# Trypanosoma cruzi O61084 malate dehydrogenase

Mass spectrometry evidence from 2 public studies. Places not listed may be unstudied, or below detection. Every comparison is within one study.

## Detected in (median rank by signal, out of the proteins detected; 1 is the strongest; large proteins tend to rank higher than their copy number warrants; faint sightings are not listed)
  cultured cells  no. 62 of 2600 (2 studies, 27 to 98)
  cultured cells (Trypanosoma cruzi with Rattus norvegicus)  no. 300 of 3100 (1 study)

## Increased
  cell-derived trypomastigotes vs epimastigotes — Trypanosoma cruzi Sylvio X10 cell culture-derived trypomastigotes from infected H9-C2 cardiomyocyte cultures vs Trypanosoma cruzi Sylvio X10 epimastigotes from axenic culture — 1.7-fold (n=4)

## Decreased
  metacyclic trypomastigotes vs epimastigotes — Trypanosoma cruzi Sylvio X10 metacyclic trypomastigotes purified from culture vs Trypanosoma cruzi Sylvio X10 epimastigotes from axenic culture — 1.6-fold (n=4)
  amastigotes vs epimastigotes — Trypanosoma cruzi Sylvio X10 amastigotes purified from infected H9-C2 cardiomyocyte cultures vs Trypanosoma cruzi Sylvio X10 epimastigotes from axenic culture — 1.8-fold (n=4)